**Triglycerides and cholesteryl esters in human visceral fat: severe obesity versus lean**

Pooled abdominal visceral fat from severely obese adults (BMI above 40) is compared with a pool from lean adults (BMI below 25). After Folch extraction and partial removal of triacylglycerol, nonpolar lipids were measured by C30 reversed-phase LC-MS. Visceral fat expansion is closely linked to the metabolic complications of obesity.

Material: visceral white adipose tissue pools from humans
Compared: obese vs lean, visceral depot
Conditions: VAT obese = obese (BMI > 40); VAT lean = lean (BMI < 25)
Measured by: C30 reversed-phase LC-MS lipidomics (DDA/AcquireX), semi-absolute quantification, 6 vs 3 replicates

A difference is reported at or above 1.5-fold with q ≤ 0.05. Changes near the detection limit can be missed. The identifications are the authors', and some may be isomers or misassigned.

Of 161 compounds compared, 32 were higher and 9 lower in “VAT obese” than in “VAT lean”.

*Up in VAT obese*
TG 14:0_16:0_17:1: 6.3x, 6/6 agree
TG 14:1_18:2_18:3: 3x, 6/6 agree
TG 48:5: 2.3x, 6/6 agree
TG 52:6: 2.2x, 6/6 agree
TG 16:1_16:1_22:6: 2.2x, 6/6 agree
TG 54:7: 2.1x, 6/6 agree
TG 48:4: 2.1x, 6/6 agree
TG 46:4: 2x, 6/6 agree
TG 52:5: 2x, 6/6 agree
TG 50:5: 2x, 6/6 agree
TG 50:6: 2x, 6/6 agree
TG 14:0_16:0_18:4: 1.9x, 6/6 agree
TG 46:3: 1.9x, 6/6 agree
TG 16:1_18:1_20:4: 1.9x, 6/6 agree
TG 56:9: 1.9x, 6/6 agree
TG 48:3: 1.9x, 6/6 agree
TG 42:2: 1.9x, 6/6 agree
TG 46:2: 1.9x, 6/6 agree
TG 44:3: 1.9x, 6/6 agree
TG 50:4: 1.9x, 6/6 agree
TG 52:7: 1.8x, 6/6 agree
TG 42:1: 1.8x, 5/6 agree
TG 48:2: 1.8x, 6/6 agree
TG 51:5: 1.7x, 6/6 agree
TG 44:1: 1.7x, 6/6 agree
TG 44:2: 1.7x, 6/6 agree
TG 49:4: 1.7x, 6/6 agree
TG 16:0_18:1_20:5: 1.7x, 6/6 agree
TG 46:1: 1.6x, 6/6 agree
TG 50:3: 1.6x, 6/6 agree
TG 47:2: 1.5x, 6/6 agree
TG 52:4: 1.5x, 6/6 agree

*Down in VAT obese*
CE 22:6: 4.9x, 6/6 agree
CE 18:2: 3.2x, 6/6 agree
CE 20:4: 2.5x, 6/6 agree
CE 22:5: 2.3x, 6/6 agree
CE 20:3: 2.2x, 6/6 agree
TG 15:0_17:0_18:1: 2.1x, 6/6 agree
TG 60:4: 1.9x, 6/6 agree
TG 57:2: 1.8x, 6/6 agree
TG 58:3: 1.8x, 6/6 agree

Increases fall mainly on polyunsaturated and shorter-chain triacylglycerols, such as TG 14:1_18:2_18:3, TG 48:5 and TG 52:6. The decreases are led by several cholesteryl esters (CE 22:6, CE 18:2, CE 20:4, CE 22:5 and CE 20:3) together with a few triacylglycerols, mostly very long and saturated-leaning. The replicates are repeat measurements of pools, not separate individuals, and the lean pool derives from only a few donors.